Caenorhabditis elegans CELE_Y119D3B.21 – Protein KRI1 homolog

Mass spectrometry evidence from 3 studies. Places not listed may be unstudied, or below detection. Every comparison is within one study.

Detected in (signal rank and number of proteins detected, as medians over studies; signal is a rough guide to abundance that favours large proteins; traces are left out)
- intestine [#1400 of 2100 (1 study)]
- whole body [#2500 of 5100 (2 studies, 1800 to 3200)]

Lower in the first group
- adult day 12 vs adult day 2, both control RNAi — whole adult Caenorhabditis elegans worms fed E. coli HT115 — 2.3x (n=5)

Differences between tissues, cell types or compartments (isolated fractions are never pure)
- gonad vs intestine, single-worm tissue — Caenorhabditis elegans — 3.5x lower (n=6)